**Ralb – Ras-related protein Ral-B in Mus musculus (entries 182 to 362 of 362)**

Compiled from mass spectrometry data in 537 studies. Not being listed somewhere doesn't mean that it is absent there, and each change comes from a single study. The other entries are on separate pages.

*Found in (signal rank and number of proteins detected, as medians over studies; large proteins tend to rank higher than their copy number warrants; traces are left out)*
- cortical GFP-negative cells — #2000 of 3900 (2 studies, 1500 to 2400)
- neural retina — #2500 of 6200 (2 studies, 1700 to 3300)
- CLU177 cells — #2000 of 4100 (1 study)
- calvaria — #2100 of 4600 (1 study)
- Hoxb8 progenitor cells — #2200 of 4800 (1 study)
- glomerulus — #2000 of 4200 (3 studies, 220 to 2100)
- embryonic stem cells — #2300 of 5300 (13 studies, middle half 1400 to 2900)
- fibroblasts — #2800 of 7900 (1 study)
- skeletal muscle — #2000 of 3800 (7 studies, 1000 to 2600)
- head — #2400 of 5800 (1 study)
- spinal cord neural stem cells — #2400 of 5400 (1 study)
- Hoxb8-FL cells — #1700 of 2600 (1 study)
- heart left ventricle — #2300 of 5000 (3 studies, 2300 to 2900)
- N9 microglia — #2600 of 6300 (1 study)
- liver — #2400 of 5400 (51 studies, middle half 1800 to 3000)
- brain — #2600 of 6000 (26 studies, middle half 2200 to 3100)
- spermatogonia — #2800 of 7300 (1 study)
- peripheral nerve — #1800 of 2900 (1 study)
- retinal progenitor cells — #2300 of 4700 (1 study)
- hippocampus — #2500 of 5300 (23 studies, middle half 2000 to 2900)
- retina — #2600 of 5800 (5 studies, 880 to 4100)
- thalamus — #3300 of 8800 (1 study)
- ventral tegmental area — #2000 of 3200 (1 study)
- blastocyst — #2500 of 5200 (2 studies, 1700 to 3300)
- Pfa1 cells — #2300 of 4100 (1 study)
- skin fibroblasts — #2600 of 5400 (1 study)
- astrocytes — #3000 of 6800 (2 studies, 2100 to 3900)
- muscle — #2100 of 3500 (2 studies, 1900 to 2400)
- Th2 cells — #3100 of 7200 (2 studies, 2200 to 4000)
- B16-F10 cells — #3300 of 7400 (1 study)
- circle of Willis — #2400 of 4000 (1 study)
- subcutaneous white adipose tissue — #3100 of 6100 (3 studies, 1300 to 3700)
- forebrain — #3500 of 7600 (1 study)
- cortical neurons — #3100 of 6000 (5 studies, 2100 to 4000)
- gonadal adipose tissue — #3200 of 6400 (1 study)
- corpus callosum — #2900 of 5100 (2 studies, 2100 to 3600)
- embryo head — #3500 of 7400 (1 study)
- quadriceps muscle — #2700 of 4200 (2 studies, 2100 to 3200)
- ML-1 cells — #3400 of 7000 (1 study)
- LLC cells — #3100 of 5500 (1 study)
- neuroblastoma tumor — #3800 of 8200 (2 studies, 3700 to 3900)
- peritoneal exudate cells — #2900 of 4700 (1 study)
- lineage-negative bone marrow cells — #2700 of 4000 (1 study)
- nucleus pulposus — #2800 of 4300 (1 study)
- gastrocnemius muscle — #2900 of 4700 (2 studies, 2200 to 3700)
- mammary xenograft tumor (Homo sapiens with Mus musculus) — #3900 of 8100 (1 study)
- large intestine — #3800 of 7300 (1 study)
- diaphragm — #3500 of 6100 (1 study)
- cortical astrocytes — #3700 of 6500 (1 study)
- B cells — #3900 of 6800 (2 studies, 3700 to 4100)
- peritoneal mast cells — #3200 of 4700 (1 study)
- spleen B cells — #3600 of 5300 (1 study)
- MH22a cells — #3900 of 6300 (1 study)
- activated splenocytes — #3500 of 5000 (1 study)
- round spermatids — #3900 of 6100 (2 studies, 3600 to 4100)
- blood progenitor cells — #4500 of 8300 (1 study)
- B16 cells — #3700 of 5600 (1 study)
- AML cells — #3800 of 5600 (1 study)
- E0771 cells — #4200 of 6000 (1 study)
- MIN6 cells — #5200 of 8300 (1 study)
- podocytes — #4900 of 7400 (1 study)
- CD4+ T cells — #5000 of 7400 (3 studies, 4200 to 5200)

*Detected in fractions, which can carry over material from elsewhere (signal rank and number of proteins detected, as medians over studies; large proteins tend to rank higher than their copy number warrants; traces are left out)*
- lung, extracellular vesicles — #78 of 2600 (1 study)
- splenic dendritic cells, plasma membrane — #110 of 1400 (1 study)
- TKE2 cells, extracellular vesicles — #100 of 1200 (1 study)
- RAW264.7 cells, phagosomes — #190 of 2800 (1 study)
- HCA1 hepatocellular carcinoma cells, extracellular vesicles — #97 of 560 (1 study)
- dermal microvascular endothelial cells, extracellular vesicles — #310 of 3300 (1 study)
- brain microvessels, microvascular fragments — #530 of 9100 (1 study)
- 4T1 cells, extracellular vesicles — #180 of 1100 (1 study)
- bone marrow, membranes — #540 of 8500 (1 study)
- RAW264.7 cells, exosomes — #180 of 790 (1 study)
- bone marrow-derived macrophages, phagosomes — #300 of 2100 (1 study)
- B16-F1R2 cells, extracellular vesicles — #250 of 1500 (1 study)
- B16-F10 cells, extracellular vesicles — #250 of 1400 (2 studies, 200 to 290)
- B16-F1 cells, extracellular vesicles — #260 of 1500 (1 study)
- GT1-7 cells, light organelle pellet — #430 of 3500 (1 study)
- brain endothelial cells, extracellular vesicles — #510 of 4900 (1 study)
- E0771 LM2 cells, plasma membrane — #470 of 3300 (1 study)
- brown adipocytes, mitochondria — #460 of 3200 (1 study)
- bone marrow-derived dendritic cells, phagosomes — #400 of 2300 (1 study)
- striatum, synaptosomes — #750 of 7800 (1 study)
- MH-S cells, extracellular vesicles — #620 of 4300 (1 study)
- C2C12 cells, nucleus — #770 of 5800 (1 study)
- cultured cancer cell lines, extracellular vesicles — #410 of 1400 (1 study)
- heart left ventricle, soluble fraction — #700 of 3800 (1 study)
- small intestinal epithelial cells, membranes — #940 of 6400 (1 study)
- embryonic fibroblasts, membranes — #720 of 3700 (1 study)
- C2C12 cells, cytoplasm — #990 of 6900 (1 study)
- gonadal white adipocytes, culture medium — #1100 of 6900 (1 study)
- kidney, extracted fraction — #680 of 2300 (1 study)
- GT1-7 cells, mitochondria — #880 of 3400 (1 study)
- lung, nuclear extract — #1300 of 7400 (1 study)
- pancreas, soluble fraction — #980 of 4000 (1 study)
- embryonic stem cells, nucleus — #1500 of 6700 (1 study)
- mesothelial cells, membranes — #1600 of 6000 (1 study)
- kidney, nuclear extract — #1800 of 7200 (1 study)
- cortical neuron soma, soma — #1700 of 5800 (1 study)

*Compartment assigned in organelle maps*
- plasma membrane — cortical neurons, kidney, liver, tibialis anterior muscle, E14TG2a cells

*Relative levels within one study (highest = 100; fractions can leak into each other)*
- glomerular endothelial cells 100, mesangial cells 91, podocytes 15
- kidney 100, brain 48, liver 34
- lung 100, kidney 38, thymus 9, spleen 3
- tendon 100, muscle-tendon junction 37, skeletal muscle 13
- kidney 100, brain 46, liver 38
- lung 100, small intestine 57, subcutaneous white adipose tissue 50, gonadal adipose tissue 46, down to heart 17
- fractions of neural stem cells: whole 100, nucleus 96, cytosol 43

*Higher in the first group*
- Myc knockout vs control — splenic follicular B cells from mice, sorted and activated in culture with anti-IgM and IL-4 for 24 h — 1.7x (n=3)
- activated vs naive — primary B cells from mouse lymph nodes — quantified only in Activated control (n=3)
- LPS and IL-4 (24 h) vs naive — CD19+ B cells sorted from lymph nodes of adult C57BL/6 mice — 3.9x (n=3)
- TLR9 ligand added vs none, in wild-type B cells stimulated with anti-IgM and anti-CD40 — splenic CD23+ B cells from mice, purified and stimulated in vitro — 1.6x (n=4)
- TLR9 ligand added vs none, in Rock1 knockout B cells stimulated with anti-IgM and anti-CD40 — splenic CD23+ B cells from mice, purified and stimulated in vitro — 1.5x (n=4)
- anti-CD40 + IL-4 (40 h) vs naive — B cells purified from lymph nodes of adult C57BL/6 mice — 7.7x (n=3)
- anti-IgM (40 h) vs naive — B cells purified from lymph nodes of adult C57BL/6 mice — 2.9x (n=3)
- anti-IgM + anti-CD40 (40 h) vs naive — B cells purified from lymph nodes of adult C57BL/6 mice — 6.3x (n=3)
- anti-IgM + anti-CD40 + IL-4 (40 h) vs naive — B cells purified from lymph nodes of adult C57BL/6 mice — 8.6x (n=3)
- anti-IgM + IL-4 (40 h) vs naive — B cells purified from lymph nodes of adult C57BL/6 mice — 7.7x (n=3)
- CYLD-deficient vs wild-type, day 3 of reprogramming — mouse embryonic fibroblasts and early iPSC colonies during reprogramming with Yamanaka factors — 1.5x (n=3)
- PD0325901 only (CHIR99021 withdrawn) for 3 days vs 2iL — mouse E14Tg2a embryonic stem cells — 1.5x (n=3)
- 2i + LIF medium vs serum + LIF medium — 46C mouse embryonic stem cells — 1.9x (n=2)
- microgravity vs artificial 1 g, both during spaceflight — femoral diaphysis of C57BL/6J mice flown on the International Space Station — 2.3x (n=5)
- day 4 neutrophils vs day 0 progenitors, control cells — neutrophils differentiated from mouse Hoxb8 cells for 4 days vs mouse Hoxb8 cell-derived progenitors, before differentiation — 4.3x (n=3)
- Apc/Smad4 intestinal cancer cachexia vs wild-type littermates, females — liver of C57BL/6N-background mice — 1.3x (n=2)
- Apc/Smad4 intestinal cancer cachexia vs wild-type littermates, males — liver of C57BL/6N-background mice — 1.7x (n=2)
- liver-specific Lonp1 knockout vs wild type — liver of mice — 1.6x (n=3)
- hepatocyte-specific Atg7 knockout vs control — cytoplasmic fraction of livers from 3-month-old C57BL/6 mice — 1.5x
- LPS (100 ng/ml, 24 h) vs untrained — macrophages differentiated in culture from mouse Hoxb8 progenitors with M-CSF — 1.5x (n=4)
- poly(I:C) (10 µg/ml, 24 h) vs untrained — macrophages differentiated in culture from mouse Hoxb8 progenitors with M-CSF — 1.7x (n=4)
- osmotic stress (sucrose 450 mosm/L, 24 h) vs control medium, both mock transfected — mouse embryonic fibroblast (MEF) cells — 1.5x (n=5)
- postnatal day 15 vs day 10 — oocytes isolated from mouse ovaries — 4x (n=6)
- 24 h 2D culture of primary hepatocytes vs whole liver — primary hepatocytes isolated from liver of adult male C57BL/6NTac mice and 2D-cultured vs liver of adult male C57BL/6NTac mice — quantified only in Cultured 24 h (n=8)
- imiquimod with vehicle gel vs vehicle gel only — back skin of adult mice — 1.5x (n=6)
- hypoxia vs normoxia, wild type — murine T cells — 2.3x (n=4)
- NHWD870 (4 mg/kg, 3 weeks) vs untreated — testis of six-week-old male C57 mice — 1.5x (n=3)

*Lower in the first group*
- GATA-2 -77 enhancer mutant vs wild type — FACS-sorted blood progenitor cells from mice — 1.8x (n=3)
- cold (6 °C) for 3 days vs thermoneutrality (30 °C) — crude mitochondrial fraction from brown adipose tissue of adult mice — quantified only in thermoneutral (n=3)
- Usp30 knockout vs wild type, both restimulated with anti-CD3 for 4.5 h — in vitro activated cytotoxic T lymphocytes from mouse, maintained in IL-2 — 1.8x (n=4)
- 24 h of epiblast-like cell induction vs untreated — mouse embryonic stem cells (E14TG2a) differentiated towards epiblast-like cells — 2.1x (n=4)
- 48 h of epiblast-like cell induction vs untreated — mouse embryonic stem cells (E14TG2a) differentiated towards epiblast-like cells — 4.6x (n=4)
- 72 h of epiblast-like cell induction vs untreated — mouse embryonic stem cells (E14TG2a) differentiated towards epiblast-like cells — 2.3x (n=4)
- serum/LIF steady state vs 2iL ground state — mouse E14Tg2a embryonic stem cells — 2.8x (n=3)
- epiblast-like stem cells (72 h) vs 2iL ground state — mouse E14Tg2a embryonic stem cells — 3x (n=3)
- 2iL to serum/LIF for 1 day vs 2iL — mouse E14Tg2a embryonic stem cells — 2.3x (n=3)
- 2iL to serum/LIF for 3 days vs 2iL — mouse E14Tg2a embryonic stem cells — 2.8x (n=3)
- 2iL to serum/LIF for 7 days vs 2iL — mouse E14Tg2a embryonic stem cells — 2x (n=3)
- epiblast-like cells (48 h differentiation) vs naive embryonic stem cells, both wild type — epiblast-like cells differentiated for 48 h from mouse J1 embryonic stem cells vs naive mouse J1 embryonic stem cells cultured in 2i/LIF — 2.3x (n=3)
- 48 h vs 0 h — mouse embryonic stem cell-derived gastruloids — 1.8x (n=3)
- 72 h vs 0 h — mouse embryonic stem cell-derived gastruloids — 1.6x (n=3)
- 96 h vs 0 h — mouse embryonic stem cell-derived gastruloids — 1.6x (n=3)
- medium from Atg7 knockout adipocytes vs medium from wild type adipocytes, both on high-fat diet — medium conditioned for 24 h by gonadal white adipose tissue adipocytes from high-fat-diet-fed mice — 1.8x (n=4)
- bleomycin vs saline, in Vcan heterozygous mice — lung tissue of mice — 1.6x (n=3)
- APP NL-G-F knock-in vs wild type, 6 months old — CD11b-positive microglia isolated from cerebrum of mice — 1.6x (n=3)
- APP NL-G-F knock-in vs wild type, 12 months old — CD11b-positive microglia isolated from cerebrum of mice — 1.9x (n=3)
- smooth muscle-specific LRP1 knockout vs wild type — superior mesenteric artery of 14-week-old mice — 1.6x (n=4)

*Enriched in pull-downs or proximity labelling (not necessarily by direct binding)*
- PSD-targeted TurboID vs no TurboID — streptavidin pull-downs from somatosensory cortex of Tlx3-Cre mice (layer 5 IT neurons) — 3x (n=2)
- PSD-targeted TurboID vs cytoplasmic TurboID — streptavidin pull-downs from somatosensory cortex of Tlx3-Cre mice (layer 5 IT neurons) — 3x (n=3)
- PSD-targeted TurboID vs no TurboID — streptavidin pull-downs from somatosensory cortex of Sim1-Cre mice (layer 5 PT neurons) — 2x (n=2)
- PSD-targeted TurboID vs cytoplasmic TurboID — streptavidin pull-downs from somatosensory cortex of Sim1-Cre mice (layer 5 PT neurons) — 2x (n=3)

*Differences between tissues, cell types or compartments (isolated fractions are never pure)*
- MoVes vs small EVs — extracellular vesicles from mouse 4T1 breast cancer cells — 1.6x lower (n=3)
- MoVes vs large EVs — extracellular vesicles from mouse 4T1 breast cancer cells — 2x lower (n=3)
- isolated brain endothelial cells vs full brain tissue — Mus musculus — 3.2x higher (n=4)
- GFP-positive interneurons vs GFP-negative cells, both from sham mice — Mus musculus — 2.2x lower (n=6)
- GFP-positive interneurons vs GFP-negative cells, both sham — Mus musculus — 3.6x lower (n=6)
- cTECs vs mTECs — Mus musculus — 1.5x higher (n=3)
- kidney vs brain — Mus musculus — 2x higher (n=2)
- kidney vs brain — Mus musculus — 2.2x higher (n=2)
- kidney vs liver, ZT4 — Mus musculus nuclear extract — 3.1x higher (n=3)
- kidney vs liver, ZT7 — Mus musculus nuclear extract — 2.7x higher (n=3)
- kidney vs liver, ZT10 — Mus musculus nuclear extract — 3.4x higher (n=3)
- left atrium vs left ventricle — heart tissue of mice — 1.8x higher (n=3)
- lung vs kidney — Mus musculus — 2.3x higher (n=3)
- lung vs liver — Mus musculus membranes — 15x higher (n=3)
- lung vs liver, ZT7 — Mus musculus nuclear extract — 11x higher (n=3)
- lung vs liver, ZT10 — Mus musculus nuclear extract — 5.1x higher (n=3)
- nucleus vs cytosol — mouse neural stem cells — 2.1x higher (n=4)
- podocytes vs endothelial cells — Mus musculus — 6.9x lower (n=5)
- TIS vs parental cell lysate — Mus musculus T-cell blasts — 24x higher (n=3)
- exosomes vs parental cell lysate — Mus musculus T-cell blasts — 43x higher (n=3)
- tendon vs central muscle — soleus muscle of mice, dissected into parts — 7.2x higher (n=4)
- tendon vs muscle-tendon junction — soleus muscle of mice, dissected into parts — 2.6x higher (n=4)
- thymus vs spleen — Mus musculus — 2.4x higher (n=3)

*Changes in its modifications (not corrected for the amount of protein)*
- S8 phosphorylation (Q9JIW9): Ybx1 shRNA knockdown vs non-targeting shRNA — mouse Ba/F3 pro-B cells expressing JAK2 V617F — 2.7x lower (n=4)